Palmitoleoyl ethanolamide

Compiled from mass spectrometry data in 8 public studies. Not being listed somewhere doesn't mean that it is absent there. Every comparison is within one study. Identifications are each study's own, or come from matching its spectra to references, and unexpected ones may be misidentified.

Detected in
* head (Drosophila melanogaster): 1 study
* cultured cells (Eggerthella lenta): 1 study
* cultured cells (Fusobacterium nucleatum): 1 study
* blood plasma (Homo sapiens): 1 study
* feces (Homo sapiens): 1 study
* feces (Mus musculus): 1 study
* cerebral cortex (Mus musculus): 1 study
* CD4+ T cells (Mus musculus): 1 study
* hippocampus (Rattus norvegicus): 1 study

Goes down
* feces of infants and young children; age 2 months vs birth: 3.9-fold (n=40)
* feces of infants and young children; age 6 months vs birth: 3.1-fold (n=40)